# Zea mays Histone H3.2 (ZEAMMB73_Zm00001d003730) [A0A1D6EBC0]

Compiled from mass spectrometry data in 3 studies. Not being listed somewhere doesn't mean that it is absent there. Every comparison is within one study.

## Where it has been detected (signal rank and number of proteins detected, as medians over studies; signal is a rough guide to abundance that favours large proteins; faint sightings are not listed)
root (Zea mays with Herbaspirillum seropedicae)  no. 110 of 1000 (1 study)
leaf (Zea mays with Bipolaris maydis)  no. 140 of 680 (1 study)
embryo  no. 390 of 1700 (1 study)

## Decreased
callus induced in culture from immature zygotic embryos of maize Tuxpeño VS-535 vs immature zygotic embryos of maize Tuxpeño VS-535 | callus induced from immature embryo (one month) vs immature embryo | 4-fold (n=3)
callus induced in culture from mature zygotic embryos of maize Tuxpeño VS-535 vs mature zygotic embryos of maize Tuxpeño VS-535 | callus induced from mature embryo (one month) vs mature embryo | 2.1-fold (n=3)